Chlorocebus sabaeus RXRB (Retinoid X receptor beta) [A0A0D9RAX9]

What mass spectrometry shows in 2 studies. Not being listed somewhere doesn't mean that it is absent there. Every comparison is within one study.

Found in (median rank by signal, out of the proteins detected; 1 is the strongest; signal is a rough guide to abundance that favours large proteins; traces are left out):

Vero E6 cells; #2200 of 4000 (1 study)
Vero E6 cells (Chlorocebus sabaeus with Severe acute respiratory syndrome coronavirus 2); #2300 of 4300 (1 study)
COS-7 cells; #4500 of 7900 (1 study)